## Proteins in the extracellular vesicle-enriched fraction of fresh human blood plasma (rows 1–418 of 2508)

Fresh human plasma, cleared only by a low-speed spin at 2,000 g, was processed with the Mag-Net method. In this method, magnetic beads with strong anion-exchange surfaces capture extracellular vesicles and other membrane particles before on-bead tryptic digestion. This fresh, never-frozen plasma serves as the reference condition for a study of how high-speed centrifugation, repeated freeze-thaw cycles and storage alter the plasma proteome.

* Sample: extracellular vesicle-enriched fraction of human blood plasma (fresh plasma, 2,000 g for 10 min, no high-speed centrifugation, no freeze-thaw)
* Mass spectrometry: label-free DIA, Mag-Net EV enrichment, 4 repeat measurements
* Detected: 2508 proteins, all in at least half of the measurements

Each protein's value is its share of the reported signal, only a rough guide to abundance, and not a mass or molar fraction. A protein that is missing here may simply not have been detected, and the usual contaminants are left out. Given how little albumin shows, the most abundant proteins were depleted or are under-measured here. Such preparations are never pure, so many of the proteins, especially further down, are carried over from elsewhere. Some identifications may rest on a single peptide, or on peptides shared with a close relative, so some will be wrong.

1. C4A, Complement C4-A	10%
2. ITIH2, Inter-alpha-trypsin inhibitor heavy chain H2	6.3%
3. ACTB/ACTG1, Actin, cytoplasmic 1	5.3%
4. FGB, Fibrinogen beta chain	4.7%
5. FGA, Fibrinogen alpha chain	4.2%
6. FGG, Fibrinogen gamma chain	3.6%
7. F2, Prothrombin	3.5%
8. ITIH1, Inter-alpha-trypsin inhibitor heavy chain H1	2.6%
9. VTN, Vitronectin	2.3%
10. C4BPA, C4b-binding protein alpha chain	2%
11. ALB, Albumin	1.7%
12. THBS1, Thrombospondin-1	1.6%
13. APOA1, Apolipoprotein A-I	1.2%
14. MYH9, Myosin-9	1.1%
15. ACTA2, Actin, aortic smooth muscle	0.92%
16. FLNA, Filamin-A	0.89%
17. PROS1, Vitamin K-dependent protein S	0.87%
18. CLU, Clusterin	0.84%
19. ITIH3, Inter-alpha-trypsin inhibitor heavy chain H3	0.82%
20. F10, Coagulation factor X	0.8%
21. SERPINA1, Alpha-1-antitrypsin	0.79%
22. TUBB1, Tubulin beta-1 chain	0.75%
23. IGHM, Immunoglobulin heavy constant mu	0.72%
24. C3, Complement C3	0.66%
25. HABP2, Factor VII-activating protease	0.61%
26. TPM4, Tropomyosin alpha-4 chain	0.6%
27. APOA2, Apolipoprotein A-II	0.58%
28. C1S, Complement C1s subcomponent	0.58%
29. IGHG1, Immunoglobulin heavy constant gamma 1	0.57%
30. PON1, Serum paraoxonase/arylesterase 1	0.57%
31. APOC3, Apolipoprotein C-III	0.55%
32. KNG1, Kininogen-1	0.55%, detected in 3 of 4
33. APOA4, Apolipoprotein A-IV	0.54%
34. TUBA1A, Tubulin alpha-1A chain	0.53%
35. LUM, Lumican	0.52%
36. IGHG2, Immunoglobulin heavy constant gamma 2	0.47%
37. IGHA1, Immunoglobulin heavy constant alpha 1	0.47%
38. TLN1, Talin-1	0.46%
39. TUBA4A, Tubulin alpha-4A chain	0.46%
40. APOE, Apolipoprotein E	0.45%
41. AMBP, Protein AMBP	0.45%
42. TUBB, Tubulin beta chain	0.44%
43. C4B, Complement C4-B	0.42%
44. MYH14, Myosin-14	0.38%
45. YWHAZ, 14-3-3 protein zeta/delta	0.38%
46. GSN, Gelsolin	0.37%
47. ITGA2B, Integrin alpha-IIb	0.31%
48. ZNF550, Zinc finger protein 550	0.3%
49. FLNC, Filamin-C	0.3%
50. HP, Haptoglobin	0.29%
51. FN1, Fibronectin	0.28%
52. MYH11, Myosin-11	0.28%
53. DNAH1, Dynein axonemal heavy chain 1	0.26%
54. GP1BB, Platelet glycoprotein Ib beta chain	0.26%
55. SERPING1, Plasma protease C1 inhibitor	0.26%
56. F5, Coagulation factor V	0.25%
57. SRGN, Serglycin	0.24%
58. TF, Serotransferrin	0.24%
59. H2BC12/H2BC12L/H2BC5/…, Histone H2B type 1-K	0.24%
60. ACTN1, Alpha-actinin-1	0.23%
61. CSE1L, Exportin-2	0.23%
62. TUBB4B, Tubulin beta-4B chain	0.22%
63. RAP1B, Ras-related protein Rap-1b	0.22%
64. COMP, Cartilage oligomeric matrix protein	0.21%
65. A2M, Alpha-2-macroglobulin	0.21%
66. H4C1, Histone H4	0.21%
67. CAVIN2, Caveolae-associated protein 2	0.2%
68. PZP, Pregnancy zone protein	0.2%
69. MYL6, Myosin light polypeptide 6	0.2%
70. AHSG, Alpha-2-HS-glycoprotein	0.2%
71. SERPIND1, Heparin cofactor 2	0.2%
72. HPX, Hemopexin	0.2%
73. IGKC, Immunoglobulin kappa constant	0.19%
74. TTR, Transthyretin	0.19%
75. FERMT3, Fermitin family homolog 3	0.18%
76. PPBP, Platelet basic protein	0.18%
77. C4BPB, C4b-binding protein beta chain	0.17%
78. ITGB3, Integrin beta-3	0.17%
79. C9, Complement component C9	0.17%
80. TUBA4B, Tubulin-like protein alpha-4B	0.17%
81. BIN2, Bridging integrator 2	0.16%
82. MYH10, Myosin-10	0.15%
83. IGLC3, Immunoglobulin lambda constant 3	0.15%
84. HSP90B1, Endoplasmin	0.14%
85. MAP3K11, Mitogen-activated protein kinase kinase kinase 11	0.14%
86. RTN4, Reticulon-4	0.14%
87. PON3, Serum paraoxonase/lactonase 3	0.14%
88. SLC4A2, Anion exchange protein 2	0.14%
89. H2AC4/H2AC11/H2AC7/…, Histone H2A type 1-B/E	0.14%
90. APOC2, Apolipoprotein C-II	0.13%
91. APOB, Apolipoprotein B-100	0.13%
92. CCDC13, Coiled-coil domain-containing protein 13	0.13%
93. IGKV2D-30, Immunoglobulin kappa variable 2D-30	0.12%
94. SLC2A3, Solute carrier family 2, facilitated glucose transporter member 3	0.12%
95. ATP5F1A, ATP synthase F(1) complex subunit alpha, mitochondrial	0.12%
96. GOLGA6L4/GOLGA6L9/GOLGA6L10/…, Golgin subfamily A member 6-like protein 4	0.12%
97. AGT, Angiotensinogen	0.12%
98. MASP1, Mannan-binding lectin serine protease 1	0.12%
99. PKM, Pyruvate kinase PKM	0.12%
100. STOM, Stomatin	0.12%
101. F9, Coagulation factor IX	0.11%
102. JCHAIN, Immunoglobulin J chain	0.11%
103. TCP11L1, T-complex protein 11-like protein 1	0.11%
104. VCL, Vinculin	0.11%
105. PF4, Platelet factor 4	0.11%
106. ACTBL2, Beta-actin-like protein 2	0.11%
107. GC, Vitamin D-binding protein	0.11%
108. HSP90AA1, Heat shock protein HSP 90-alpha	0.11%
109. F13A1, Coagulation factor XIII A chain	0.1%
110. MYL12B/MYL12A, Myosin regulatory light chain 12B	0.1%
111. CENPE, Centromere-associated protein E	0.1%
112. APOH, Beta-2-glycoprotein 1	0.1%
113. PLXNA4, Plexin-A4	0.1%
114. TPM1, Tropomyosin alpha-1 chain	0.096%
115. STOML3, Stomatin-like protein 3	0.096%
116. H3-3A, Histone H3.3	0.094%
117. PROC, Vitamin K-dependent protein C	0.092%
118. ILK, Scaffold protein ILK	0.092%
119. PDLIM1, PDZ and LIM domain protein 1	0.09%
120. FLNB, Filamin-B	0.089%
121. TUBA8, Tubulin alpha-8 chain	0.085%
122. CORO1C, Coronin-1C	0.084%
123. FBLN1, Fibulin-1	0.083%
124. RAB27B, Ras-related protein Rab-27B	0.081%
125. HBB, Hemoglobin subunit beta	0.081%
126. TPM3, Tropomyosin alpha-3 chain	0.08%
127. PFN1, Profilin-1	0.08%
128. SERPINA3, Alpha-1-antichymotrypsin	0.08%
129. SLIT1, Slit homolog 1 protein	0.079%
130. GAPDH, Glyceraldehyde-3-phosphate dehydrogenase	0.078%
131. VWF, von Willebrand factor	0.076%
132. GP1BA, Platelet glycoprotein Ib alpha chain	0.074%
133. ATP2A3, Sarcoplasmic/endoplasmic reticulum calcium ATPase 3	0.074%
134. ORM1, Alpha-1-acid glycoprotein 1	0.073%
135. MED23, Mediator of RNA polymerase II transcription subunit 23	0.071%
136. RAC1, Ras-related C3 botulinum toxin substrate 1	0.071%
137. SLC38A6, Solute carrier family 38 member 6	0.071%
138. CALR, Calreticulin	0.069%
139. CAP1, Adenylyl cyclase-associated protein 1	0.069%
140. CD9, CD9 antigen	0.068%
141. IGLL5, Immunoglobulin lambda-like polypeptide 5	0.068%
142. LTBP1, Latent-transforming growth factor beta-binding protein 1	0.067%
143. BAG4, BAG family molecular chaperone regulator 4	0.067%
144. COLEC11, Collectin-11	0.067%
145. CPN2, Carboxypeptidase N subunit 2	0.066%
146. CFB, Complement factor B	0.066%
147. TUBA3C/TUBA3D/TUBA3E, Tubulin alpha-3C chain	0.065%
148. ITIH4, Inter-alpha-trypsin inhibitor heavy chain H4	0.065%
149. IGKV3D-11/IGKV3-11, Immunoglobulin kappa variable 3D-11	0.065%
150. MYL9, Myosin regulatory light polypeptide 9	0.065%
151. ZYX, Zyxin	0.065%
152. TRAP1, Heat shock protein 75 kDa, mitochondrial	0.062%
153. CRP, C-reactive protein	0.062%
154. PLG, Plasminogen	0.061%
155. TLN2, Talin-2	0.06%
156. CYB5R3, NADH-cytochrome b5 reductase 3	0.06%
157. PARVB, Beta-parvin	0.06%
158. PROZ, Vitamin K-dependent protein Z	0.058%
159. HSP90AB1, Heat shock protein HSP 90-beta	0.058%
160. CD5L, CD5 antigen-like	0.057%
161. MMRN1, Multimerin-1	0.057%
162. LGALS3BP, Galectin-3-binding protein	0.057%
163. ARL6IP5, PRA1 family protein 3	0.057%
164. CFL1, Cofilin-1	0.056%
165. ATP5F1B, ATP synthase F(1) complex subunit beta, mitochondrial	0.056%
166. CLTC, Clathrin heavy chain 1	0.054%
167. IGHV3-15, Immunoglobulin heavy variable 3-15	0.054%
168. IGHG3, Immunoglobulin heavy constant gamma 3	0.053%
169. RELN, Reelin	0.053%
170. SPARC, SPARC	0.053%
171. SFN, 14-3-3 protein sigma	0.052%
172. CD36, Platelet glycoprotein 4	0.052%
173. CTTN, Src substrate cortactin	0.051%
174. CALD1, Caldesmon	0.051%
175. GNAQ, Guanine nucleotide-binding protein G(q) subunit alpha	0.051%
176. CP, Ceruloplasmin	0.05%
177. SAA4, Serum amyloid A-4 protein	0.05%
178. SLC25A5, ADP/ATP translocase 2	0.049%
179. APMAP, Adipocyte plasma membrane-associated protein	0.049%
180. GP9, Platelet glycoprotein IX	0.049%
181. YWHAH, 14-3-3 protein eta	0.048%
182. PDIA6, Protein disulfide-isomerase A6	0.048%
183. CASP8, Caspase-8	0.048%
184. HSPA8, Heat shock cognate 71 kDa protein	0.048%
185. GNA13, Guanine nucleotide-binding protein subunit alpha-13	0.047%
186. APOL1, Apolipoprotein L1	0.047%
187. VCP, Transitional endoplasmic reticulum ATPase	0.047%
188. HBA1, Hemoglobin subunit alpha	0.046%
189. PLEK, Pleckstrin	0.046%
190. GNAI2, Guanine nucleotide-binding protein G(i) subunit alpha-2	0.045%
191. WDR1, WD repeat-containing protein 1	0.045%
192. IGHG4, Immunoglobulin heavy constant gamma 4	0.044%
193. RAB35, Ras-related protein Rab-35	0.044%
194. CALM1/CALM2/CALM3, Calmodulin-1	0.044%
195. SPP2, Secreted phosphoprotein 24	0.044%
196. SERPINC1, Antithrombin-III	0.043%
197. SERPINF2, Alpha-2-antiplasmin	0.042%
198. ARFIP1, Arfaptin-1	0.042%
199. LIMS1, LIM and senescent cell antigen-like-containing domain protein 1	0.041%
200. ENDOD1, Endonuclease domain-containing 1 protein	0.04%
201. CANX, Calnexin	0.04%
202. HLA-A, HLA class I histocompatibility antigen, A alpha chain	0.04%
203. APOD, Apolipoprotein D	0.039%
204. IDH2, Isocitrate dehydrogenase [NADP], mitochondrial	0.039%
205. CALU, Calumenin	0.039%
206. PLEC, Plectin	0.039%
207. CLPX, ATP-dependent clpX-like chaperone, mitochondrial	0.038%
208. DNAJC2, DnaJ homolog subfamily C member 2	0.038%
209. GPX1, Glutathione peroxidase 1	0.038%
210. RAB11B, Ras-related protein Rab-11B	0.038%
211. P4HB, Protein disulfide-isomerase	0.037%
212. GP5, Platelet glycoprotein V	0.037%
213. MAPRE1, Microtubule-associated protein RP/EB family member 1	0.037%
214. MASP2, Mannan-binding lectin serine protease 2	0.037%
215. SERPINA10, Protein Z-dependent protease inhibitor	0.037%
216. RABL3, Rab-like protein 3	0.036%
217. RAB10, Ras-related protein Rab-10	0.036%
218. A1BG, Alpha-1B-glycoprotein	0.036%
219. ITGB1, Integrin beta-1	0.035%
220. ACTR2, Actin-related protein 2	0.035%
221. HRG, Histidine-rich glycoprotein	0.035%
222. ACAA2, 3-ketoacyl-CoA thiolase, mitochondrial	0.034%
223. CCDC150, Coiled-coil domain-containing protein 150	0.034%
224. EEF1G, Elongation factor 1-gamma	0.034%
225. TGFB1, Transforming growth factor beta-1 proprotein	0.034%
226. MYL1/MYL3, Myosin light chain 1/3, skeletal muscle isoform	0.034%
227. ALDOA, Fructose-bisphosphate aldolase A	0.033%
228. HSPA7, Putative heat shock 70 kDa protein 7	0.033%
229. MDFIC, MyoD family inhibitor domain-containing protein	0.033%
230. MYLK, Myosin light chain kinase, smooth muscle	0.033%
231. HSPA5, Endoplasmic reticulum chaperone BiP	0.033%
232. STXBP2, Syntaxin-binding protein 2	0.033%
233. GANAB, Neutral alpha-glucosidase AB	0.032%
234. BCAP31, B-cell receptor-associated protein 31	0.032%
235. LRIG1, Leucine-rich repeats and immunoglobulin-like domains protein 1	0.032%
236. YWHAG, 14-3-3 protein gamma	0.032%
237. CAPZB, F-actin-capping protein subunit beta	0.031%
238. ITGB6, Integrin beta-6	0.03%
239. INF2, Inverted formin-2	0.03%
240. SRC, Proto-oncogene tyrosine-protein kinase Src	0.03%
241. WDR44, WD repeat-containing protein 44	0.03%
242. SAR1B, Small COPII coat GTPase SAR1B	0.029%
243. SELENOP, Selenoprotein P	0.029%
244. GOT2, Aspartate aminotransferase, mitochondrial	0.029%
245. C8A, Complement component C8 alpha chain	0.029%
246. PTGS1, Prostaglandin G/H synthase 1	0.029%
247. EHD3, EH domain-containing protein 3	0.029%
248. RAB6B, Ras-related protein Rab-6B	0.028%
249. PPIA, Peptidyl-prolyl cis-trans isomerase A	0.028%
250. SAR1A, Small COPII coat GTPase SAR1A	0.028%
251. IGHV3OR16-9, Immunoglobulin heavy variable 3/OR16-9 (non-functional)	0.028%
252. UGT8, 2-hydroxyacylsphingosine 1-beta-galactosyltransferase	0.028%
253. TMEM109, Voltage-gated monoatomic cation channel TMEM109	0.028%
254. THBS4, Thrombospondin-4	0.028%
255. CPN1, Carboxypeptidase N catalytic chain	0.028%
256. TAGLN2, Transgelin-2	0.027%
257. HK1, Hexokinase-1	0.027%
258. ARPC4, Actin-related protein 2/3 complex subunit 4	0.027%
259. CORO1B, Coronin-1B	0.027%
260. CORO1A, Coronin-1A	0.027%
261. STX11, Syntaxin-11	0.026%
262. YWHAE, 14-3-3 protein epsilon	0.026%
263. LBP, Lipopolysaccharide-binding protein	0.026%
264. IGHV3-74, Immunoglobulin heavy variable 3-74	0.026%
265. VDAC3, Non-selective voltage-gated ion channel VDAC3	0.026%
266. IGLL1, Immunoglobulin lambda-like polypeptide 1	0.026%
267. TMEM40, Transmembrane protein 40	0.026%
268. ENO1, Alpha-enolase	0.025%
269. HPR, Haptoglobin-related protein	0.025%
270. CENPF, Centromere protein F	0.025%
271. NNT, NAD(P) transhydrogenase, mitochondrial	0.025%
272. SURF6, Surfeit locus protein 6	0.025%
273. NEK2, Serine/threonine-protein kinase Nek2	0.025%
274. MAPRE2, Microtubule-associated protein RP/EB family member 2	0.025%
275. APOM, Apolipoprotein M	0.024%
276. HSD17B4, Peroxisomal multifunctional enzyme type 2	0.024%
277. TREML1, Trem-like transcript 1 protein	0.024%
278. EEF1A1/EEF1A1P5, Elongation factor 1-alpha 1	0.024%
279. HYDIN, Hydrocephalus-inducing protein homolog	0.024%
280. ATP2A2, Sarcoplasmic/endoplasmic reticulum calcium ATPase 2	0.024%
281. MED11, Mediator of RNA polymerase II transcription subunit 11	0.024%
282. MYCT1, Myc target protein 1	0.024%
283. RAB8B, Ras-related protein Rab-8B	0.024%
284. APOC1, Apolipoprotein C-I	0.023%
285. C1R, Complement C1r subcomponent	0.023%
286. IGKV3-15, Immunoglobulin kappa variable 3-15	0.023%
287. ARF3/ARF1, ADP-ribosylation factor 3	0.023%
288. RAB8A, Ras-related protein Rab-8A	0.023%
289. DIAPH1, Protein diaphanous homolog 1	0.023%
290. FHOD1, FH1/FH2 domain-containing protein 1	0.023%
291. GPLD1, Phosphatidylinositol-glycan-specific phospholipase D	0.023%
292. IQCA1, Dynein regulatory complex protein 11	0.022%
293. KATNAL2, Katanin p60 ATPase-containing subunit A-like 2	0.022%
294. ADGRV1, Adhesion G-protein coupled receptor V1	0.022%
295. XPNPEP3, Xaa-Pro aminopeptidase 3	0.022%
296. IGFALS, Insulin-like growth factor-binding protein complex acid labile subunit	0.022%
297. CCT8, T-complex protein 1 subunit theta	0.022%
298. CAPN1, Calpain-1 catalytic subunit	0.022%
299. MYLK2, Myosin light chain kinase 2, skeletal/cardiac muscle	0.021%
300. PECAM1, Platelet endothelial cell adhesion molecule	0.021%
301. F11R, Junctional adhesion molecule A	0.021%
302. COLEC10, Collectin-10	0.021%
303. PDIA3, Protein disulfide-isomerase A3	0.021%
304. HSPD1, 60 kDa heat shock protein, mitochondrial	0.021%
305. IGLV1-47, Immunoglobulin lambda variable 1-47	0.02%
306. KIF2A, Kinesin-like protein KIF2A	0.02%
307. RSU1, Ras suppressor protein 1	0.02%
308. BBS7, BBSome complex member BBS7	0.02%
309. CNN2, Calponin-2	0.02%
310. ROCK2, Rho-associated protein kinase 2	0.02%
311. PDLIM7, PDZ and LIM domain protein 7	0.02%
312. SPTB, Spectrin beta chain, erythrocytic	0.02%
313. DNM1L, Dynamin-1-like protein	0.019%
314. IQGAP2, Ras GTPase-activating-like protein IQGAP2	0.019%
315. ACTN4, Alpha-actinin-4	0.019%
316. IGKV3-20, Immunoglobulin kappa variable 3-20	0.019%
317. TJP2, Tight junction protein 2	0.019%
318. AMPD2, AMP deaminase 2	0.019%
319. CGNL1, Cingulin-like protein 1	0.019%
320. SLC9A9, Sodium/hydrogen exchanger 9	0.019%
321. PDIA4, Protein disulfide-isomerase A4	0.019%
322. HLA-G, HLA class I histocompatibility antigen, alpha chain G	0.019%
323. LASP1, LIM and SH3 domain protein 1	0.019%
324. PLP2, Proteolipid protein 2	0.019%
325. APCS, Serum amyloid P-component	0.019%
326. NID1, Nidogen-1	0.018%
327. REEP5, Receptor expression-enhancing protein 5	0.018%
328. RAB1B, Ras-related protein Rab-1B	0.018%
329. AFM, Afamin	0.018%
330. ADCY1, Adenylate cyclase type 1	0.018%
331. STX7, Syntaxin-7	0.018%
332. ACTR1A, Alpha-centractin	0.018%
333. NEXN, Nexilin	0.018%
334. ARPC2, Actin-related protein 2/3 complex subunit 2	0.018%
335. SRA1, Steroid receptor RNA activator 1	0.018%
336. CCT2, T-complex protein 1 subunit beta	0.018%
337. IGHV4-34, Immunoglobulin heavy variable 4-34	0.018%
338. PFKP, ATP-dependent 6-phosphofructokinase, platelet type	0.018%
339. GET3, ATPase GET3	0.017%
340. DENND4A, C-myc promoter-binding protein	0.017%
341. CFH, Complement factor H	0.017%
342. TST, Thiosulfate sulfurtransferase	0.017%
343. FYB1, FYN-binding protein 1	0.017%
344. ARF5, ADP-ribosylation factor 5	0.017%
345. IGLV3-21, Immunoglobulin lambda variable 3-21	0.017%
346. RAB7A, Ras-related protein Rab-7a	0.017%
347. GPD2, Glycerol-3-phosphate dehydrogenase, mitochondrial	0.017%
348. SYTL4, Synaptotagmin-like protein 4	0.017%
349. FHL1, Four and a half LIM domains protein 1	0.016%
350. ZNF705D/ZNF705B, Zinc finger protein 705D	0.016%
351. CLINT1, Clathrin interactor 1	0.016%
352. TUBB6, Tubulin beta-6 chain	0.016%
353. HADHB, Trifunctional enzyme subunit beta, mitochondrial	0.016%
354. DBN1, Drebrin	0.016%
355. CYFIP1, Cytoplasmic FMR1-interacting protein 1	0.016%
356. RHOA, Transforming protein RhoA	0.016%
357. IGLC7, Immunoglobulin lambda constant 7	0.016%
358. SNAP23, Synaptosomal-associated protein 23	0.016%
359. CD47, Leukocyte surface antigen CD47	0.016%
360. MT-CO2, Cytochrome c oxidase subunit 2	0.016%
361. STIM1, Stromal interaction molecule 1	0.016%
362. TECRL, Trans-2,3-enoyl-CoA reductase-like	0.016%
363. LDHA, L-lactate dehydrogenase A chain	0.016%
364. COX4I1, Cytochrome c oxidase subunit 4 isoform 1, mitochondrial	0.015%
365. PYGB, Glycogen phosphorylase, brain form	0.015%
366. LDHB, L-lactate dehydrogenase B chain	0.015%
367. SELP, P-selectin	0.015%
368. LCP2, Lymphocyte cytosolic protein 2	0.015%
369. LYN, Tyrosine-protein kinase Lyn	0.015%
370. PTGES3, Prostaglandin E synthase 3	0.015%
371. ORM2, Alpha-1-acid glycoprotein 2	0.015%
372. CDK13, Cyclin-dependent kinase 13	0.015%
373. ATP5F1C, ATP synthase F(1) complex subunit gamma, mitochondrial	0.015%
374. YWHAQ, 14-3-3 protein theta	0.015%
375. ACTR3, Actin-related protein 3	0.015%
376. LRRC59, Leucine-rich repeat-containing protein 59	0.015%
377. HPSE, Heparanase	0.015%
378. TBXAS1, Thromboxane-A synthase	0.015%
379. PRDX6, Peroxiredoxin-6	0.015%
380. GSTK1, Glutathione S-transferase kappa 1	0.015%
381. DMTN, Dematin	0.015%
382. IGKV4-1, Immunoglobulin kappa variable 4-1	0.015%
383. IGHV3-7, Immunoglobulin heavy variable 3-7	0.015%
384. ALOX12, Polyunsaturated fatty acid lipoxygenase ALOX12	0.015%
385. KRT7, Keratin, type II cytoskeletal 7	0.015%
386. YWHAB, 14-3-3 protein beta/alpha	0.015%
387. HSPB1, Heat shock protein beta-1	0.014%
388. DNAJC16, DnaJ homolog subfamily C member 16	0.014%
389. ME2, NAD-dependent malic enzyme, mitochondrial	0.014%
390. IGLV3-25, Immunoglobulin lambda variable 3-25	0.014%
391. MLEC, Malectin	0.014%
392. NOMO1, BOS complex subunit NOMO1	0.014%
393. LRBA, Lipopolysaccharide-responsive and beige-like anchor protein	0.014%
394. CLIC1, Chloride intracellular channel protein 1	0.014%
395. PSMA1, Proteasome subunit alpha type-1	0.014%
396. SCCPDH, Saccharopine dehydrogenase-like oxidoreductase	0.014%
397. MSN, Moesin	0.014%
398. STXBP5, Syntaxin-binding protein 5	0.014%
399. ARHGAP45, Rho GTPase-activating protein 45	0.014%
400. RDH11, Retinol dehydrogenase 11	0.014%
401. CDS2, Phosphatidate cytidylyltransferase 2	0.014%
402. MAPK14, Mitogen-activated protein kinase 14	0.014%
403. HADH, Hydroxyacyl-coenzyme A dehydrogenase, mitochondrial	0.014%
404. PPIB, Peptidyl-prolyl cis-trans isomerase B	0.014%
405. VDAC2, Non-selective voltage-gated ion channel VDAC2	0.014%
406. CAPZA1, F-actin-capping protein subunit alpha-1	0.014%
407. EMD, Emerin	0.014%
408. NAP1L1, Nucleosome assembly protein 1-like 1	0.014%
409. C5, Complement C5	0.014%
410. ITGA6, Integrin alpha-6	0.014%
411. UPF2, Regulator of nonsense transcripts 2	0.014%
412. PDCD10, Programmed cell death protein 10	0.013%
413. ESYT1, Extended synaptotagmin-1	0.013%
414. PSMA7, Proteasome subunit alpha type-7	0.013%
415. DBNL, Drebrin-like protein	0.013%
416. NDUFA4, Cytochrome c oxidase subunit NDUFA4	0.013%
417. EHD1, EH domain-containing protein 1	0.013%
418. CCT3, T-complex protein 1 subunit gamma	0.013%

Abundant soluble plasma proteins such as complement C4, inter-alpha-trypsin inhibitor heavy chains, fibrinogen chains and prothrombin still rank highest, so the bead capture carries over much of the non-vesicular plasma proteome. Albumin sits relatively low for plasma, consistent with depletion by the enrichment. Platelet proteins including myosin-9, filamin-A, beta-1 tubulin, thrombospondin-1, talin-1 and integrin alpha-IIb are prominent, which fits plasma not cleared by a high-speed spin still carrying platelets or platelet-derived particles. The four replicates are technical repeats, so they reflect measurement variation rather than differences between individuals.